== Chlorocebus sabaeus UTP3 (UTP3 small subunit processome component) [A0A0D9S9P3] ==

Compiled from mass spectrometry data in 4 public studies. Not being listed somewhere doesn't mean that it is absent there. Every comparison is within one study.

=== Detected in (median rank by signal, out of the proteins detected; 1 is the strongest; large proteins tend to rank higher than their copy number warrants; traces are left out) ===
- COS-7 cells  rank 1500 of 7900 (1 study)
- Vero E6 cells (Chlorocebus sabaeus with Severe acute respiratory syndrome coronavirus 2)  rank 1500 of 4400 (3 studies, 1000 to 2500)
- Vero E6 cells  rank 1600 of 5100 (2 studies, 1600 to 1700)